Mitochondrial proton/calcium exchanger protein (5578443), Aedes aegypti

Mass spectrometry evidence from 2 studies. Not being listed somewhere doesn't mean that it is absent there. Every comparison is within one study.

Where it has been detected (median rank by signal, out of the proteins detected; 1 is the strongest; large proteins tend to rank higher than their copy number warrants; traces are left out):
- midgut	no. 740 of 2900 (1 study)
- testis (Aedes aegypti with Wolbachia pipientis)	no. 820 of 2400 (1 study)

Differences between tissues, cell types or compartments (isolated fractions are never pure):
- Aedes aegypti; early embryo vs testis: 9.9× lower (n=3)